## Yersinia pestis lpp Major outer membrane lipoprotein Lpp

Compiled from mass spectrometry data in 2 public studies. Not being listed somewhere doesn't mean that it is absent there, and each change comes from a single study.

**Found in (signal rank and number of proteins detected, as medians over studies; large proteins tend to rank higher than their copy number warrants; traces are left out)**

cultured cells	#46 of 1600 (1 study)
flea proventriculus (Yersinia pestis with Xenopsylla cheopis)	#59 of 1300 (1 study)

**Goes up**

hdfR deletion vs wild type, grown at 37 °C, in Yersinia pestis KIM10+ grown in LB broth at 37 °C to mid-exponential phase: 2.8× (n=5)